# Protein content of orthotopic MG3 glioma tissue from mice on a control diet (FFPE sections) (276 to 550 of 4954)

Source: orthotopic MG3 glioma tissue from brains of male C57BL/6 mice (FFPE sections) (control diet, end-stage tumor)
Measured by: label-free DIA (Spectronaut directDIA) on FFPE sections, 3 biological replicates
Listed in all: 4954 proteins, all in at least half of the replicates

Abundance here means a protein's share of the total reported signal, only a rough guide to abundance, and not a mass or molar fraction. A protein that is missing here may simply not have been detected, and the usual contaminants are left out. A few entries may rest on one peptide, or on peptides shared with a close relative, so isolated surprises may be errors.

| rank | symbol | description | amount (ppm) |
| --- | --- | --- | --- |
| 276 | Dld | Dihydrolipoyl dehydrogenase, mitochondrial | 620 |
| 277 | Rtn4 | Reticulon-4 | 620 |
| 278 | Pfkm | ATP-dependent 6-phosphofructokinase, muscle type | 610 |
| 279 | Gbp5 | Guanylate-binding protein 5 | 610 |
| 280 | Hnrnpdl | Heterogeneous nuclear ribonucleoprotein D-like | 610 |
| 281 | Psma4 | Proteasome subunit alpha type-4 | 610 |
| 282 | Slc25a3 | Solute carrier family 25 member 3 | 610 |
| 283 | Macroh2a1 | Core histone macro-H2A.1 | 610 |
| 284 | Psat1 | Phosphoserine aminotransferase | 610 |
| 285 | Atp5f1c | ATP synthase F(1) complex subunit gamma, mitochondrial | 610 |
| 286 | Naca | Nascent polypeptide-associated complex subunit alpha, muscle-specific form | 600 |
| 287 | Set | Protein SET | 600 |
| 288 | Hnrnpa0 | Heterogeneous nuclear ribonucleoprotein A0 | 600 |
| 289 | Phb1 | Prohibitin 1 | 600 |
| 290 | Map1lc3a | Microtubule-associated protein 1 light chain 3 alpha | 600 |
| 291 | Elavl1 | ELAV-like protein 1 | 600 |
| 292 | St13 | Hsc70-interacting protein | 600 |
| 293 | Hnrnpm | Heterogeneous nuclear ribonucleoprotein M | 600 |
| 294 | Arf3/Arf1 | ADP-ribosylation factor 3 | 600 |
| 295 | Cct8 | T-complex protein 1 subunit theta | 600 |
| 296 | Eml3 | Echinoderm microtubule-associated protein-like 3 | 600 |
| 297 | Etfb | Electron transfer flavoprotein subunit beta | 590 |
| 298 | Lmna | Prelamin-A/C | 590 |
| 299 | Ganab | Neutral alpha-glucosidase AB | 590 |
| 300 | Ube2v1 | Ubiquitin-conjugating enzyme E2 variant 1 | 590 |
| 301 | Srsf4 | Serine/arginine-rich splicing factor 4 | 580 |
| 302 | Rpl9 | Large ribosomal subunit protein uL6 | 580 |
| 303 | Psma7 | Proteasome subunit alpha type-7 | 580 |
| 304 | Syngr3 | Synaptogyrin-3 | 580 |
| 305 | Apoe | Apolipoprotein E | 580 |
| 306 | Dlat | Dihydrolipoyllysine-residue acetyltransferase component of pyruvate dehydrogenase complex, mitochondrial | 570 |
| 307 | Tgm2 | Protein-glutamine gamma-glutamyltransferase 2 | 570 |
| 308 | Adgrv1 | Adhesion G-protein coupled receptor V1 | 570 |
| 309 | Myl12b | Myosin regulatory light chain 12B | 570 |
| 310 | Park7 | Parkinson disease protein 7 homolog | 570 |
| 311 | Rpl30 | Large ribosomal subunit protein eL30 | 570 |
| 312 | Dhx9 | ATP-dependent RNA helicase A | 570 |
| 313 | Fasn | Fatty acid synthase | 570 |
| 314 | Rps17 | Small ribosomal subunit protein eS17 | 570 |
| 315 | Sars1 | Serine--tRNA ligase, cytoplasmic | 560 |
| 316 | Ap2m1 | AP-2 complex subunit mu | 560 |
| 317 | H1-1 | Histone H1.1 | 560 |
| 318 | Uchl1 | Ubiquitin carboxyl-terminal hydrolase isozyme L1 | 560 |
| 319 | Cct6a | T-complex protein 1 subunit zeta | 560 |
| 320 | Psmg2 | Proteasome assembly chaperone 2 | 560 |
| 321 | Coro1a | Coronin-1A | 550 |
| 322 | Hnrnph1 | Heterogeneous nuclear ribonucleoprotein H | 550 |
| 323 | Shmt2 | Serine hydroxymethyltransferase, mitochondrial | 550 |
| 324 | Tpi1 | Triosephosphate isomerase | 550 |
| 325 | Rbbp4 | Histone-binding protein RBBP4 | 550 |
| 326 | Septin5 | Septin-5 | 550 |
| 327 | Phf21a | PHD finger protein 21A | 550 |
| 328 | Rplp0 | Large ribosomal subunit protein uL10 | 550 |
| 329 | Gstm3 | Glutathione S-transferase Mu 3 | 550 |
| 330 | Syncrip | Heterogeneous nuclear ribonucleoprotein Q | 550 |
| 331 | Lap3 | Cytosol aminopeptidase | 540 |
| 332 | Rpl28 | Large ribosomal subunit protein eL28 | 540 |
| 333 | Hnrnpf | Heterogeneous nuclear ribonucleoprotein F | 540 |
| 334 | Rpl23 | Large ribosomal subunit protein uL14 | 540 |
| 335 | Ppid | Peptidyl-prolyl cis-trans isomerase D | 540 |
| 336 | Ctnnbl1 | Beta-catenin-like protein 1 | 540 |
| 337 | Cox6b1 | Cytochrome c oxidase subunit 6B1 | 540 |
| 338 | Calu | Calumenin | 540 |
| 339 | Pcbp2 | Poly(rC)-binding protein 2 | 540 |
| 340 | Atp6v1a | V-type proton ATPase catalytic subunit A | 540 |
| 341 | Psap | Prosaposin | 540 |
| 342 | Npm1 | Nucleophosmin | 530 |
| 343 | Hnrnpl | Heterogeneous nuclear ribonucleoprotein L | 530 |
| 344 | Rab2a | Ras-related protein Rab-2A | 530 |
| 345 | Pah | Phenylalanine-4-hydroxylase | 530 |
| 346 | Mapk1 | Mitogen-activated protein kinase 1 | 530 |
| 347 | Pgrmc1 | Membrane-associated progesterone receptor component 1 | 530 |
| 348 | Hint1 | Adenosine 5'-monophosphoramidase HINT1 | 530 |
| 349 | Rps12 | Small ribosomal subunit protein eS12 | 530 |
| 350 | Gxylt1 | Glucoside xylosyltransferase 1 | 530 |
| 351 | Rpl23a | Large ribosomal subunit protein uL23 | 530 |
| 352 | Cox6c | Cytochrome c oxidase subunit 6C | 530 |
| 353 | Dlst | Dihydrolipoyllysine-residue succinyltransferase component of 2-oxoglutarate dehydrogenase complex, mitochondrial | 530 |
| 354 | Rpl15 | Large ribosomal subunit protein eL15 | 520 |
| 355 | Rps15a | Small ribosomal subunit protein uS8 | 520 |
| 356 | Cacna2d3 | Voltage-dependent calcium channel subunit alpha-2/delta-3 | 520 |
| 357 | Tmprss13 | Transmembrane protease serine 13 | 520 |
| 358 | Idh1 | Isocitrate dehydrogenase [NADP] cytoplasmic | 520 |
| 359 | Gstp1 | Glutathione S-transferase P 1 | 520 |
| 360 | Ilf2 | Interleukin enhancer-binding factor 2 | 520 |
| 361 | Gltpd2 | Glycolipid transfer protein domain-containing protein 2 | 520 |
| 362 | Tmpo | Lamina-associated polypeptide 2, isoforms beta/delta/epsilon/gamma | 520 |
| 363 | Septin7 | Septin-7 | 520 |
| 364 | Usp5 | Ubiquitin carboxyl-terminal hydrolase 5 | 520 |
| 365 | Ndufa13 | NADH dehydrogenase [ubiquinone] 1 alpha subcomplex subunit 13 | 510 |
| 366 | Camk2d | Calcium/calmodulin-dependent protein kinase type II subunit delta | 510 |
| 367 | Palm | Paralemmin-1 | 510 |
| 368 | Uggt1 | UDP-glucose:glycoprotein glucosyltransferase 1 | 510 |
| 369 | H2-K1 | H-2 class I histocompatibility antigen, K-B alpha chain | 510 |
| 370 | Slc3a2 | Amino acid transporter heavy chain SLC3A2 | 510 |
| 371 | Blmh | Bleomycin hydrolase | 510 |
| 372 | Ppp1ca | Serine/threonine-protein phosphatase PP1-alpha catalytic subunit | 500 |
| 373 | Psmd11 | 26S proteasome non-ATPase regulatory subunit 11 | 500 |
| 374 | Pdgfa | Platelet-derived growth factor subunit A | 500 |
| 375 | Dstn | Destrin | 500 |
| 376 | Cct2 | T-complex protein 1 subunit beta | 500 |
| 377 | Uqcr10 | Cytochrome b-c1 complex subunit 9 | 500 |
| 378 | Gstm1 | Glutathione S-transferase Mu 1 | 500 |
| 379 | Nptn | Neuroplastin | 500 |
| 380 | Psme2 | Proteasome activator complex subunit 2 | 490 |
| 381 | Ddx3x | ATP-dependent RNA helicase DDX3X | 490 |
| 382 | Cmpk1 | UMP-CMP kinase | 490 |
| 383 | Thy1 | Thy-1 membrane glycoprotein | 490 |
| 384 | Pgd | 6-phosphogluconate dehydrogenase, decarboxylating | 490 |
| 385 | Slc25a11 | Mitochondrial 2-oxoglutarate/malate carrier protein | 490 |
| 386 | Hadhb | Trifunctional enzyme subunit beta, mitochondrial | 490 |
| 387 | Rpn1 | Dolichyl-diphosphooligosaccharide--protein glycosyltransferase subunit 1 | 490 |
| 388 | Tppp | Tubulin polymerization-promoting protein | 480 |
| 389 | Iars1 | Isoleucine--tRNA ligase, cytoplasmic | 480 |
| 390 | Rab14 | Ras-related protein Rab-14 | 480 |
| 391 | Snrpg | Small nuclear ribonucleoprotein G | 480 |
| 392 | Txn | Thioredoxin | 480 |
| 393 | Cps1 | Carbamoyl-phosphate synthase [ammonia], mitochondrial | 480 |
| 394 | Hapln1 | Hyaluronan and proteoglycan link protein 1 | 470 |
| 395 | Got1 | Aspartate aminotransferase, cytoplasmic | 470 |
| 396 | Ndufs1 | NADH-ubiquinone oxidoreductase 75 kDa subunit, mitochondrial | 470 |
| 397 | Pura | Transcriptional activator protein Pur-alpha | 470 |
| 398 | Myo5a | Unconventional myosin-Va | 470 |
| 399 | Eif4b | Eukaryotic translation initiation factor 4B | 470 |
| 400 | Mtap | S-methyl-5'-thioadenosine phosphorylase | 460 |
| 401 | Snrpd3 | Small nuclear ribonucleoprotein Sm D3 | 460 |
| 402 | Snap25 | Synaptosomal-associated protein 25 | 460 |
| 403 | Rps11 | Small ribosomal subunit protein uS17 | 460 |
| 404 | Txndc12 | Thioredoxin domain-containing protein 12 | 460 |
| 405 | Actr2 | Actin-related protein 2 | 460 |
| 406 | Cox5a | Cytochrome c oxidase subunit 5A, mitochondrial | 460 |
| 407 | Rab3d | Ras-related protein Rab-3D | 460 |
| 408 | Ina | Alpha-internexin | 460 |
| 409 | Pfkp | ATP-dependent 6-phosphofructokinase, platelet type | 460 |
| 410 | Aars1 | Alanine--tRNA ligase, cytoplasmic | 460 |
| 411 | H1-2 | Histone H1.2 | 460 |
| 412 | Arg1 | Arginase-1 | 460 |
| 413 | Lgals1 | Galectin-1 | 460 |
| 414 | Manf | Mesencephalic astrocyte-derived neurotrophic factor | 450 |
| 415 | Rpl19 | Large ribosomal subunit protein eL19 | 450 |
| 416 | Gmppa | Mannose-1-phosphate guanylyltransferase regulatory subunit alpha | 450 |
| 417 | Tagln3 | Transgelin-3 | 450 |
| 418 | Ptma | Prothymosin alpha | 450 |
| 419 | Ctsb | Cathepsin B | 450 |
| 420 | Rtcb | RNA-splicing ligase RtcB homolog | 450 |
| 421 | Ranbp1 | Ran-specific GTPase-activating protein | 450 |
| 422 | Oxct1 | Succinyl-CoA:3-ketoacid coenzyme A transferase 1, mitochondrial | 450 |
| 423 | Ppa1 | Inorganic pyrophosphatase | 450 |
| 424 | Pdia4 | Protein disulfide-isomerase A4 | 440 |
| 425 | Ap2s1 | AP-2 complex subunit sigma | 440 |
| 426 | Rhoc/Rhoa | Rho-related GTP-binding protein RhoC | 440 |
| 427 | Cyc1 | Cytochrome c1, heme protein, mitochondrial | 440 |
| 428 | Ap2a2 | AP-2 complex subunit alpha-2 | 440 |
| 429 | Dnajb11 | DnaJ homolog subfamily B member 11 | 440 |
| 430 | Rpl3 | Large ribosomal subunit protein uL3 | 440 |
| 431 | Efhd2 | EF-hand domain-containing protein D2 | 440 |
| 432 | Pcbp1 | Poly(rC)-binding protein 1 | 440 |
| 433 | Krt8 | Keratin, type II cytoskeletal 8 | 440 |
| 434 | Ssr1 | Translocon-associated protein subunit alpha | 440 |
| 435 | Psma3 | Proteasome subunit alpha type-3 | 440 |
| 436 | Ncan | Neurocan core protein | 430 |
| 437 | Dad1 | Dolichyl-diphosphooligosaccharide--protein glycosyltransferase subunit DAD1 | 430 |
| 438 | Rpn2 | Dolichyl-diphosphooligosaccharide--protein glycosyltransferase subunit 2 | 430 |
| 439 | Arpc1b | Actin-related protein 2/3 complex subunit 1B | 430 |
| 440 | Uqcrc1 | Cytochrome b-c1 complex subunit 1, mitochondrial | 430 |
| 441 | Aldoc | Fructose-bisphosphate aldolase C | 430 |
| 442 | Srm | Spermidine synthase | 430 |
| 443 | Trim28 | Transcription intermediary factor 1-beta | 430 |
| 444 | Tagln2 | Transgelin-2 | 430 |
| 445 | Glul | Glutamine synthetase | 430 |
| 446 | Psmc2 | 26S proteasome regulatory subunit 7 | 430 |
| 447 | Pls3 | Plastin-3 | 430 |
| 448 | Tgtp2/Tgtp1 | T-cell-specific guanine nucleotide triphosphate-binding protein 2 | 430 |
| 449 | Ak2 | Adenylate kinase 2, mitochondrial | 430 |
| 450 | Ctbp1 | C-terminal-binding protein 1 | 420 |
| 451 | Ibtk | Inhibitor of Bruton tyrosine kinase | 420 |
| 452 | Ostf1 | Osteoclast-stimulating factor 1 | 420 |
| 453 | Copa | Coatomer subunit alpha | 420 |
| 454 | Eef1b | Elongation factor 1-beta | 420 |
| 455 | Mapk3 | Mitogen-activated protein kinase 3 | 420 |
| 456 | Aldh1l2 | Mitochondrial 10-formyltetrahydrofolate dehydrogenase | 420 |
| 457 | Myl9 | Myosin regulatory light polypeptide 9 | 420 |
| 458 | Actr3 | Actin-related protein 3 | 420 |
| 459 | Atp5pd | ATP synthase peripheral stalk subunit d, mitochondrial | 420 |
| 460 | Tmed10 | Transmembrane emp24 domain-containing protein 10 | 420 |
| 461 | Bcan | Brevican core protein | 410 |
| 462 | Copb2 | Coatomer subunit beta' | 410 |
| 463 | Srsf7 | Serine/arginine-rich splicing factor 7 | 410 |
| 464 | Hspa4 | Heat shock 70 kDa protein 4 | 410 |
| 465 | Mapt | Microtubule-associated protein tau | 410 |
| 466 | Septin9 | Septin-9 | 410 |
| 467 | Uqcrfs1 | Cytochrome b-c1 complex subunit Rieske, mitochondrial | 410 |
| 468 | Emilin1 | EMILIN-1 | 410 |
| 469 | Fth1 | Ferritin heavy chain | 410 |
| 470 | Psmb2 | Proteasome subunit beta type-2 | 410 |
| 471 | Uba1 | Ubiquitin-like modifier-activating enzyme 1 | 410 |
| 472 | Esd | S-formylglutathione hydrolase | 410 |
| 473 | Arpc5 | Actin-related protein 2/3 complex subunit 5 | 410 |
| 474 | Myef2 | Myelin expression factor 2 | 410 |
| 475 | Prmt1 | Protein arginine N-methyltransferase 1 | 410 |
| 476 | Cndp2 | Cytosolic non-specific dipeptidase | 400 |
| 477 | Psph | Phosphoserine phosphatase | 400 |
| 478 | Rpl24 | Large ribosomal subunit protein eL24 | 400 |
| 479 | Matr3 | Matrin-3 | 400 |
| 480 | Actr3b | Actin-related protein 3B | 400 |
| 481 | Eif2s1 | Eukaryotic translation initiation factor 2 subunit 1 | 400 |
| 482 | Get3 | ATPase GET3 | 400 |
| 483 | Gsn | Gelsolin | 400 |
| 484 | Magoh | Protein mago nashi homolog | 400 |
| 485 | G3bp1 | Ras GTPase-activating protein-binding protein 1 | 400 |
| 486 | Pgam1 | Phosphoglycerate mutase 1 | 400 |
| 487 | Flna | Filamin-A | 400 |
| 488 | Tubal3 | Tubulin alpha chain-like 3 | 400 |
| 489 | Adk | Adenosine kinase | 400 |
| 490 | Gdi1 | Rab GDP dissociation inhibitor alpha | 400 |
| 491 | Ndrg2 | Protein NDRG2 | 400 |
| 492 | Septin2 | Septin-2 | 400 |
| 493 | Map1b | Microtubule-associated protein 1B | 400 |
| 494 | Fnta | Protein farnesyltransferase/geranylgeranyltransferase type-1 subunit alpha | 400 |
| 495 | Snd1 | Staphylococcal nuclease domain-containing protein 1 | 400 |
| 496 | Hnrnpab | Heterogeneous nuclear ribonucleoprotein A/B | 400 |
| 497 | Cotl1 | Coactosin-like protein | 390 |
| 498 | Idh3g | Isocitrate dehydrogenase [NAD] subunit gamma 1, mitochondrial | 390 |
| 499 | Lsm3 | U6 snRNA-associated Sm-like protein LSm3 | 390 |
| 500 | Stt3a | Dolichyl-diphosphooligosaccharide--protein glycosyltransferase subunit STT3A | 390 |
| 501 | Akr1a1 | Aldo-keto reductase family 1 member A1 | 390 |
| 502 | Arf4 | ADP-ribosylation factor 4 | 390 |
| 503 | Cbr1 | Carbonyl reductase [NADPH] 1 | 380 |
| 504 | Ndufs3 | NADH dehydrogenase [ubiquinone] iron-sulfur protein 3, mitochondrial | 380 |
| 505 | Asns | Asparagine synthetase [glutamine-hydrolyzing] | 380 |
| 506 | Dync1h1 | Cytoplasmic dynein 1 heavy chain 1 | 380 |
| 507 | Atp6v0a1 | V-type proton ATPase 116 kDa subunit a 1 | 380 |
| 508 | Lmnb2 | Lamin-B2 | 380 |
| 509 | Capza2 | F-actin-capping protein subunit alpha-2 | 380 |
| 510 | Atp5f1e | ATP synthase F(1) complex subunit epsilon, mitochondrial | 380 |
| 511 | Dars1 | Aspartate--tRNA ligase, cytoplasmic | 380 |
| 512 | Ndufs2 | NADH dehydrogenase [ubiquinone] iron-sulfur protein 2, mitochondrial | 380 |
| 513 | Atic | Bifunctional purine biosynthesis protein ATIC | 380 |
| 514 | Tufm | Elongation factor Tu, mitochondrial | 380 |
| 515 | Psmd8 | 26S proteasome non-ATPase regulatory subunit 8 | 380 |
| 516 | Actn1 | Alpha-actinin-1 | 380 |
| 517 | Blvra | Biliverdin reductase A | 370 |
| 518 | Rap1a | Ras-related protein Rap-1A | 370 |
| 519 | Rpl36 | Large ribosomal subunit protein eL36 | 370 |
| 520 | C4b | Complement C4-B | 370 |
| 521 | Pdap1 | 28 kDa heat- and acid-stable phosphoprotein | 370 |
| 522 | Pcna | Proliferating cell nuclear antigen | 370 |
| 523 | Cdc42 | Cell division control protein 42 homolog | 370 |
| 524 | Sec61a1 | Protein transport protein Sec61 subunit alpha isoform 1 | 370 |
| 525 | Ptpa | Serine/threonine-protein phosphatase 2A activator | 370 |
| 526 | Ube2i | SUMO-conjugating enzyme UBC9 | 370 |
| 527 | Alyref | THO complex subunit 4 | 370 |
| 528 | Psmc3 | 26S proteasome regulatory subunit 6A | 360 |
| 529 | Isg15 | Ubiquitin-like protein ISG15 | 360 |
| 530 | Cct4 | T-complex protein 1 subunit delta | 360 |
| 531 | Rps21 | Small ribosomal subunit protein eS21 | 360 |
| 532 | Lsm4 | U6 snRNA-associated Sm-like protein LSm4 | 360 |
| 533 | Psmc1 | 26S proteasome regulatory subunit 4 | 360 |
| 534 | Dctn2 | Dynactin subunit 2 | 360 |
| 535 | Cox7a2 | Cytochrome c oxidase subunit 7A2, mitochondrial | 350 |
| 536 | Cltb | Clathrin light chain B | 350 |
| 537 | Pin1 | Peptidyl-prolyl cis-trans isomerase NIMA-interacting 1 | 350 |
| 538 | Lrrc59 | Leucine-rich repeat-containing protein 59 | 350 |
| 539 | Arpc5l | Actin-related protein 2/3 complex subunit 5-like protein | 350 |
| 540 | Cct7 | T-complex protein 1 subunit eta | 350 |
| 541 | Ola1 | Obg-like ATPase 1 | 350 |
| 542 | Ptms | Parathymosin | 350 |
| 543 | Sdha | Succinate dehydrogenase [ubiquinone] flavoprotein subunit, mitochondrial | 350 |
| 544 | Etfa | Electron transfer flavoprotein subunit alpha, mitochondrial | 350 |
| 545 | Clic1 | Chloride intracellular channel protein 1 | 350 |
| 546 | Psmb1 | Proteasome subunit beta type-1 | 350 |
| 547 | Nucb1 | Nucleobindin-1 | 350 |
| 548 | Ddx1 | ATP-dependent RNA helicase DDX1 | 350 |
| 549 | Atxn10 | Ataxin-10 | 350 |
| 550 | Hmga1 | High mobility group protein HMG-I/HMG-Y | 350 |